Title: Protein content of untreated human Caco-2 colorectal adenocarcinoma cells (1 to 261 of 5220)

Caco-2 is a human colorectal adenocarcinoma line that, in culture, takes on many features of small-intestinal enterocytes, including a brush border. Here the cells were left untreated as the baseline for an in vitro model of intestinal inflammation. Whole-cell lysates were digested with LysC and trypsin and analysed by label-free mass spectrometry.

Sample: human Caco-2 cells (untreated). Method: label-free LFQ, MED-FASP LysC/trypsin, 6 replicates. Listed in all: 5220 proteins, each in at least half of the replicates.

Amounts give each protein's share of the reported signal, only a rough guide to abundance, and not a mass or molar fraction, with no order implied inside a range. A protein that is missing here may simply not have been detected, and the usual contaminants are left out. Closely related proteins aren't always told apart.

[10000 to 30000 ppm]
ACTG1
GSTA2
PGK1

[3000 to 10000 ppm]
ACTN4
AHNAK
ALDH1A1
ALDOA
ANXA2/ANXA2P2
ANXA4
ATP5F1B
CES1
DPP4
EEF1A1/EEF1A1P5
EEF2
ENO1
FLNB
GLUD1/GLUD2
GSTP1
H2AC20/H2AC18
H2BC9/H2BC18
H3-3A
H4C1
HSP90AB1
HSP90B1
HSPD1
HSPE1
KRT18
KRT19
KRT8
LDHA
LDHB
LGALS3
MDH2
OAT
PKM
PRDX1
PRDX6
RPS27A
SLC25A6
SPTAN1
SPTBN1
TPI1
TUBA1B
VIL1
YWHAE

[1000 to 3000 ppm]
ACAT1
ACO2
ADH5
AHCY
AKR1C3
ALDH18A1
ALDH7A1
ALDOC
ANXA3
ATIC
ATP1A1
ATP1B1
ATP5F1A
CALM3/CALM2/CALM1
CALR
CAND1
CANX
CAT
CBR1
CCT2
CCT3
CCT4
CCT5
CDH17
CDHR5
CFL1
CKB
CLIC1
CLTC
CPNE1
CSE1L
CTNNA1
CTSB
CTSD
DSP
DYNC1H1
EEF1G
EFTUD2
EIF4A2
ETFA
ETFB
EZR
FABP1
FASN
FBXO2
FLNA
FLNC
GANAB
GAPDH
GDI2
GFPT1
GOT1
GOT2
GPI
GSN
GSTO1
H1-4
H1-5
H3-7
HADHA
HADHB
HNRNPA2B1
HNRNPA3
HNRNPK
HNRNPM
HNRNPU
HSP90AA1
HSPA1B/HSPA1A
HSPA4
HSPA5
HSPA8
HSPA9
IDH1
IGF2BP1
JUP
KPNB1
LCP1
LIMA1
LMNB1
LRPPRC
MARCKS
MIF
MYH10
MYH14
MYH9
NCL
NDRG1
NHERF1
P4HB
PDIA3
PDIA6
PEBP1
PFKP
PFN1
PGAM1
PGM1
PHB1
PHB2
PHGDH
PLEC
PLS3
PRDX5
PRKDC
PSAP
PYGL
QPRT
RAB1B
RAN
RPL13
RPLP0
RPN1
RPN2
RPS2
RPS3
RPSA
RRBP1
SERPINH1
SI
SOD1
STARD10
STIP1
SUCLG2
TCP1
TKT
TPM3
TUBB4B
TUFM
TXN
UBA1
VAT1
VCP
VDAC1
VPS35
YWHAB
YWHAZ

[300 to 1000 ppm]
AARS1
ACSF2
ACY1
AK2
ALDH6A1
ANXA5
AP1B1
APOE
ARCN1
CCT8
COPA
COPB2
COPG1
COX5A
CS
DARS1
DDX17
DHX9
ECHS1
EIF3A
EPS8L2
GCN1
GLS
GNS
H1-0
HDGF
HINT1
HKDC1
HNRNPR
HSD17B4
ILF3
IQGAP1
LASP1
LMNA
MACROH2A1
MATR3
MOGS
MOV10
MTCH2
NEU1
NPEPPS
PABPC1
PARK7
PCYOX1
PFKL
PKP3
PLIN3
PNPO
PPIA
PPIB
PRDX2
PRKCSH
PRPF8
PSMB5
PSMD2
PSME1
PTGR1
RAB6A
RARS1
RPL18
RPL18A
RPL4
RPL8
RPLP1
RPS11
RPS14
RPS20
RPS3A
RPS9
SEC23A
SFXN3
SUCLG1
TALDO1
TFRC
TLN1
TPD52L2
TPP1
UGP2
VDAC2
XRCC5
XRCC6

Besides actin, glycolytic enzymes and the epithelial keratins 8, 18 and 19, the most abundant proteins include brush-border and enterocyte markers such as villin-1 and dipeptidyl peptidase 4. Detoxifying enzymes such as glutathione S-transferases A2 and P and liver carboxylesterase 1 also rank high, consistent with the enterocyte-like character of this line.